== Xenopus tropicalis hadhb (Hydroxyacyl-CoA dehydrogenase trifunctional multienzyme complex subunit beta) ==

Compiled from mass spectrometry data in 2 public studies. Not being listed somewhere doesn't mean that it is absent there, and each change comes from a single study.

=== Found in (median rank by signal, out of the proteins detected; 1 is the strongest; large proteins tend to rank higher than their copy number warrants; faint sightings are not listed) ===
• toe tip with claw	#97 of 2100 (1 study)
• embryo	#120 of 1900 (1 study)
• toe tip	#460 of 2300 (1 study)
• back skin	#720 of 2100 (1 study)

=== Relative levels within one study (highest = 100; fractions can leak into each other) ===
• toe tip with claw 100, toe tip 14, back skin 8

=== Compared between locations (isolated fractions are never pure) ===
• clawed inner toe tips vs back skin, in Xenopus tropicalis: 13× higher (n=3)